== PA14_04690, Multidrug transporter in Pseudomonas aeruginosa [A0A0H2ZKS3] ==

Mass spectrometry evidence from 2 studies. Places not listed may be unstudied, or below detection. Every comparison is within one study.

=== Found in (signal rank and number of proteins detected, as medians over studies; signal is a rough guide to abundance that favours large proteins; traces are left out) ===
cultured cells  no. 2000 of 4400 (1 study)

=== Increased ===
nutrient-replete growth vs 48 h nitrogen starvation, in Pseudomonas aeruginosa UCBPP-PA14 cells in MOPS minimal medium: 1.9-fold (n=4)

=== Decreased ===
10 h vs 1 h of growth, in Pseudomonas aeruginosa PA14 liquid cultures: 1.8-fold (n=4)